# Protein content of human SW1222 colorectal cancer cells in normoxia at pH 7.4 [1-225 of 8788]

SW1222 is a human colorectal adenocarcinoma cell line that can survive in acidic conditions. These cells were grown under normal oxygen in medium buffered to pH 7.4 and analysed as whole-cell lysates. This is the control condition for a study of how hypoxia and acidosis interact in regulating hypoxia-inducible factor (HIF) signalling.

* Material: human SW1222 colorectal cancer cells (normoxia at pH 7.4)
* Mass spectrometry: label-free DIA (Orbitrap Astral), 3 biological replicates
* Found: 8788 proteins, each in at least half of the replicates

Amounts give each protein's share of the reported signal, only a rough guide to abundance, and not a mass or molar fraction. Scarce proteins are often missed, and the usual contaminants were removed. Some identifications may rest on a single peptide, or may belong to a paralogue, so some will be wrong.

Rank	Gene	Name	Amount (ppm)
1	ACTG1	Actin, cytoplasmic 2	25000
2	H4C1	Histone H4	22000
3	GAPDH	Glyceraldehyde-3-phosphate dehydrogenase	16000
4	ENO1	Alpha-enolase	14000
5	H3-3A/H3C1/H3C15	Histone H3.3	12000
6	H2BC5	Histone H2B type 1-D	12000
7	KRT8	Keratin, type II cytoskeletal 8	12000
8	TPI1	Triosephosphate isomerase	10000
9	HSPA8	Heat shock cognate 71 kDa protein	8900
10	LDHB	L-lactate dehydrogenase B chain	7600
11	KRT18	Keratin, type I cytoskeletal 18	7100
12	HSP90AA1	Heat shock protein HSP 90-alpha	7000
13	TUBA1C	Tubulin alpha-1C chain	6700
14	PPIA	Peptidyl-prolyl cis-trans isomerase A	6600
15	MDH2	Malate dehydrogenase, mitochondrial	6300
16	HSPA5	Endoplasmic reticulum chaperone BiP	6100
17	PKM	Pyruvate kinase PKM	5900
18	TUBB	Tubulin beta chain	5800
19	RPL13	Large ribosomal subunit protein eL13	5300
20	TUBB4B	Tubulin beta-4B chain	5300
21	H2AC20/H2AC18	Histone H2A type 2-C	5200
22	H1-4	Histone H1.4	5200
23	HSPD1	60 kDa heat shock protein, mitochondrial	5100
24	CFL1	Cofilin-1	5000
25	EEF1A1	Elongation factor 1-alpha 1	5000
26	EEF2	Elongation factor 2	4900
27	HNRNPA2B1	Heterogeneous nuclear ribonucleoproteins A2/B1	4900
28	H1-5	Histone H1.5	4800
29	TAGLN2	Transgelin-2	4700
30	ALDOA	Fructose-bisphosphate aldolase A	4600
31	MIF	Macrophage migration inhibitory factor	4400
32	HNRNPA1	Heterogeneous nuclear ribonucleoprotein A1	4400
33	ANXA2	Annexin A2	4300
34	CSE1L	Exportin-2	4200
35	HSP90AB1	Heat shock protein HSP 90-beta	4100
36	TRAP1	Heat shock protein 75 kDa, mitochondrial	4000
37	UBA52	Ubiquitin-ribosomal protein eL40 fusion protein	3900
38	HSPE1	10 kDa heat shock protein, mitochondrial	3800
39	RPL39/RPL39P5	Large ribosomal subunit protein eL39	3600
40	KRT19	Keratin, type I cytoskeletal 19	3500
41	PFN1	Profilin-1	3400
42	HSPB1	Heat shock protein beta-1	3400
43	RPL12	Large ribosomal subunit protein uL11	3300
44	RPL7A	Large ribosomal subunit protein eL8	3200
45	TUBA4A	Tubulin alpha-4A chain	3200
46	RPL18	Large ribosomal subunit protein eL18	3000
47	RPS20	Small ribosomal subunit protein uS10	2900
48	ATP5F1A	ATP synthase F(1) complex subunit alpha, mitochondrial	2800
49	RPL24	Large ribosomal subunit protein eL24	2800
50	PGK1	Phosphoglycerate kinase 1	2800
51	RAN	GTP-binding nuclear protein Ran	2700
52	LGALS3	Galectin-3	2600
53	LMNA	Prelamin-A/C	2600
54	PTGES3	Prostaglandin E synthase 3	2500
55	RPL22	Large ribosomal subunit protein eL22	2500
56	RPS19	Small ribosomal subunit protein eS19	2500
57	RPS25	Small ribosomal subunit protein eS25	2400
58	RPS18	Small ribosomal subunit protein uS13	2400
59	SRSF3	Serine/arginine-rich splicing factor 3	2300
60	RPL29	Large ribosomal subunit protein eL29	2300
61	RPS9	Small ribosomal subunit protein uS4	2300
62	NME1	Nucleoside diphosphate kinase A	2200
63	YWHAZ	14-3-3 protein zeta/delta	2200
64	EEF1A2	Elongation factor 1-alpha 2	2200
65	NCL	Nucleolin	2200
66	PCBP1	Poly(rC)-binding protein 1	2200
67	RPL36	Large ribosomal subunit protein eL36	2200
68	SLC25A5	ADP/ATP translocase 2	2100
69	SUMO2	Small ubiquitin-related modifier 2	2100
70	RPS6	Small ribosomal subunit protein eS6	2100
71	GPI	Glucose-6-phosphate isomerase	2100
72	CSTB	Cystatin-B	2100
73	HSPA9	Stress-70 protein, mitochondrial	2100
74	RPS12	Small ribosomal subunit protein eS12	2000
75	RPS8	Small ribosomal subunit protein eS8	2000
76	RPL10A	Large ribosomal subunit protein uL1	2000
77	GSTP1	Glutathione S-transferase P	2000
78	GPATCH4	G patch domain-containing protein 4	2000
79	ALDOC	Fructose-bisphosphate aldolase C	2000
80	MAN1A1	Mannosyl-oligosaccharide 1,2-alpha-mannosidase IA	2000
81	SET	Protein SET	1900
82	RPL21	Large ribosomal subunit protein eL21	1900
83	HNRNPD	Heterogeneous nuclear ribonucleoprotein D0	1900
84	RPL34	Large ribosomal subunit protein eL34	1900
85	FABP1	Fatty acid-binding protein, liver	1900
86	RPL6	Large ribosomal subunit protein eL6	1900
87	RPL4	Large ribosomal subunit protein uL4	1800
88	H3-7	Histone H3-7	1800
89	RPL26	Large ribosomal subunit protein uL24	1800
90	RPL19	Large ribosomal subunit protein eL19	1800
91	PPIB	Peptidyl-prolyl cis-trans isomerase B	1800
92	RPL8	Large ribosomal subunit protein uL2	1800
93	PRDX4	Peroxiredoxin-4	1800
94	RPL14	Large ribosomal subunit protein eL14	1700
95	RPS16	Small ribosomal subunit protein uS9	1700
96	RPS2	Small ribosomal subunit protein uS5	1700
97	ACTN4	Alpha-actinin-4	1700
98	TKT	Transketolase	1600
99	HSP90B1	Endoplasmin	1600
100	RPL27A	Large ribosomal subunit protein uL15	1600
101	HNRNPM	Heterogeneous nuclear ribonucleoprotein M	1600
102	FLNA	Filamin-A	1600
103	RPL13A	Large ribosomal subunit protein uL13	1600
104	HNRNPA3	Heterogeneous nuclear ribonucleoprotein A3	1500
105	FABP5	Fatty acid-binding protein 5	1500
106	RPL23A	Large ribosomal subunit protein uL23	1500
107	PABPC1	Polyadenylate-binding protein 1	1500
108	COX4I1	Cytochrome c oxidase subunit 4 isoform 1, mitochondrial	1500
109	EEF1B2	Elongation factor 1-beta	1500
110	PGAM1	Phosphoglycerate mutase 1	1500
111	SNRPD3	Small nuclear ribonucleoprotein Sm D3	1500
112	PRDX1	Peroxiredoxin-1	1500
113	CALR	Calreticulin	1500
114	PDIA4	Protein disulfide-isomerase A4	1500
115	MYL6	Myosin light polypeptide 6	1500
116	MYL12B/MYL12A	Myosin regulatory light chain 12B	1500
117	ATP5F1B	ATP synthase F(1) complex subunit beta, mitochondrial	1400
118	RPS4X	Small ribosomal subunit protein eS4, X isoform	1400
119	PLP2	Proteolipid protein 2	1400
120	LDHA	L-lactate dehydrogenase A chain	1400
121	RPS23	Small ribosomal subunit protein uS12	1400
122	MAPRE1	Microtubule-associated protein RP/EB family member 1	1400
123	RAB14	Ras-related protein Rab-14	1400
124	EEF1G	Elongation factor 1-gamma	1400
125	AHCY	Adenosylhomocysteinase	1400
126	CLIC1	Chloride intracellular channel protein 1	1400
127	SYNCRIP	Heterogeneous nuclear ribonucleoprotein Q	1400
128	RPL35	Large ribosomal subunit protein uL29	1400
129	HNRNPK	Heterogeneous nuclear ribonucleoprotein K	1400
130	HNRNPH1	Heterogeneous nuclear ribonucleoprotein H	1400
131	HNRNPU	Heterogeneous nuclear ribonucleoprotein U	1300
132	RAB10	Ras-related protein Rab-10	1300
133	FLNB	Filamin-B	1300
134	RPL30	Large ribosomal subunit protein eL30	1300
135	NDUFA13	NADH dehydrogenase [ubiquinone] 1 alpha subcomplex subunit 13	1300
136	VDAC1	Non-selective voltage-gated ion channel VDAC1	1300
137	RACK1	Small ribosomal subunit protein RACK1	1300
138	PDIA3	Protein disulfide-isomerase A3	1300
139	VDAC2	Non-selective voltage-gated ion channel VDAC2	1300
140	NME2	Nucleoside diphosphate kinase B	1300
141	RPL11	Large ribosomal subunit protein uL5	1300
142	RPS3	Small ribosomal subunit protein uS3	1200
143	RPSA	Small ribosomal subunit protein uS2	1200
144	FAU	Ubiquitin-like FUBI-ribosomal protein eS30 fusion protein	1200
145	SSBP1	Single-stranded DNA-binding protein, mitochondrial	1200
146	RANBP1	Ran-specific GTPase-activating protein	1200
147	H2AC4/H2AC25/H2AC6	Histone H2A type 1-B/E	1200
148	RPS5	Small ribosomal subunit protein uS7	1200
149	DLD	Dihydrolipoyl dehydrogenase, mitochondrial	1200
150	SFPQ	Splicing factor, proline- and glutamine-rich	1200
151	SERPINB1	Leukocyte elastase inhibitor	1200
152	PHB1	Prohibitin 1	1200
153	RPS13	Small ribosomal subunit protein uS15	1200
154	CCT6A	T-complex protein 1 subunit zeta	1200
155	TUFM	Elongation factor Tu, mitochondrial	1200
156	HNRNPC	Heterogeneous nuclear ribonucleoproteins C1/C2	1100
157	DUT	Deoxyuridine 5'-triphosphate nucleotidohydrolase, mitochondrial	1100
158	MYH9	Myosin-9	1100
159	EIF5A	Eukaryotic translation initiation factor 5A-1	1100
160	EEF1D	Elongation factor 1-delta	1100
161	PCBP2	Poly(rC)-binding protein 2	1100
162	NPM1	Nucleophosmin	1100
163	PCNA	Proliferating cell nuclear antigen	1100
164	RPL17	Large ribosomal subunit protein uL22	1100
165	XRCC6	X-ray repair cross-complementing protein 6	1100
166	PRDX6	Peroxiredoxin-6	1100
167	MACROH2A1	Core histone macro-H2A.1	1100
168	PRKCSH	Glucosidase 2 subunit beta	1100
169	CLTC	Clathrin heavy chain 1	1100
170	PRDX2	Peroxiredoxin-2	1100
171	SRSF7	Serine/arginine-rich splicing factor 7	1100
172	CCT5	T-complex protein 1 subunit epsilon	1000
173	PABPC4	Polyadenylate-binding protein 4	1000
174	CCT2	T-complex protein 1 subunit beta	1000
175	G3BP1	Ras GTPase-activating protein-binding protein 1	1000
176	PHB2	Prohibitin-2	1000
177	ATP1A1	Sodium/potassium-transporting ATPase subunit alpha-1	1000
178	VIL1	Villin-1	1000
179	DDX5	Probable ATP-dependent RNA helicase DDX5	1000
180	VCP	Transitional endoplasmic reticulum ATPase	1000
181	FASN	Fatty acid synthase	1000
182	LGALS4	Galectin-4	990
183	CCT7	T-complex protein 1 subunit eta	990
184	SLIRP	SRA stem-loop-interacting RNA-binding protein, mitochondrial	980
185	CCT3	T-complex protein 1 subunit gamma	980
186	CBX3	Chromobox protein homolog 3	970
187	P4HB	Protein disulfide-isomerase	970
188	BCAP31	B-cell receptor-associated protein 31	970
189	YBX3	Y-box-binding protein 3	960
190	NONO	Non-POU domain-containing octamer-binding protein	950
191	NUP98	Nuclear pore complex protein Nup98-Nup96	940
192	NASP	Nuclear autoantigenic sperm protein	940
193	PPA1	Inorganic pyrophosphatase	940
194	MDH1	Malate dehydrogenase, cytoplasmic	930
195	RAB11B	Ras-related protein Rab-11B	920
196	SRSF1	Serine/arginine-rich splicing factor 1	910
197	KHSRP	Far upstream element-binding protein 2	910
198	RPS14	Small ribosomal subunit protein uS11	910
199	PSMA5	Proteasome subunit alpha type-5	910
200	TMPO	Lamina-associated polypeptide 2, isoform alpha	900
201	PDIA6	Protein disulfide-isomerase A6	900
202	NACA	Nascent polypeptide-associated complex subunit alpha, muscle-specific form	900
203	RBMX	RNA-binding motif protein, X chromosome	900
204	HSPA1L	Heat shock 70 kDa protein 1-like	900
205	RPS27A	Ubiquitin-ribosomal protein eS31 fusion protein	900
206	RPL23	Large ribosomal subunit protein uL14	890
207	HMGB2	High mobility group protein B2	890
208	FKBP4	Peptidyl-prolyl cis-trans isomerase FKBP4	890
209	DDX17	Probable ATP-dependent RNA helicase DDX17	880
210	RPS11	Small ribosomal subunit protein uS17	880
211	CCT4	T-complex protein 1 subunit delta	880
212	TCP1	T-complex protein 1 subunit alpha	880
213	MT2A	Metallothionein-2	880
214	H2AX	Histone H2AX	880
215	RPS15A	Small ribosomal subunit protein uS8	870
216	RPS21	Small ribosomal subunit protein eS21	860
217	LMNB1	Lamin-B1	860
218	YWHAQ	14-3-3 protein theta	850
219	FUS	RNA-binding protein FUS	850
220	IDH1	Isocitrate dehydrogenase [NADP] cytoplasmic	840
221	ACTN1	Alpha-actinin-1	830
222	EZR	Ezrin	830
223	RPLP0	Large ribosomal subunit protein uL10	830
224	DHX9	ATP-dependent RNA helicase A	820
225	CDC42	Cell division control protein 42 homolog	820

The most abundant proteins are the usual ones for a cultured epithelial line: cytoplasmic actin, histones, glycolytic enzymes such as GAPDH, enolase and triosephosphate isomerase, chaperones, and the simple-epithelium keratins 8, 18 and 19.